== mon-2 (Monensin-resistant homolog 2), Caenorhabditis elegans [Q19338] ==

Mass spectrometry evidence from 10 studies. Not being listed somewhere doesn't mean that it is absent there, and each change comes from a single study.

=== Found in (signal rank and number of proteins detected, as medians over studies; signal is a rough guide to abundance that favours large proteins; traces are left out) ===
- young adult — no. 1700 of 5200 (2 studies, 890 to 2500)
- whole animal — no. 2100 of 5500 (2 studies, 1400 to 2800)
- whole body — no. 2500 of 5300 (2 studies, 1900 to 3200)
- larva — no. 2000 of 3300 (1 study)
- L4 larva — no. 2700 of 6000 (1 study)
- dauer larva — no. 2000 of 3100 (1 study)
- whole organism — no. 2700 of 4900 (2 studies, 2100 to 3300)

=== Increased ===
- added Sip1 vs no added chaperone [insoluble fraction of lysate from non-synchronized hsp-17 deletion Caenorhabditis elegans heated at 37 °C]: 2.5x (n=4)

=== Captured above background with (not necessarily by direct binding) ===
- UFD-3 TurboID pull-down vs no TurboID control [streptavidin pull-downs from Caenorhabditis elegans worms]: 5.2x (n=3)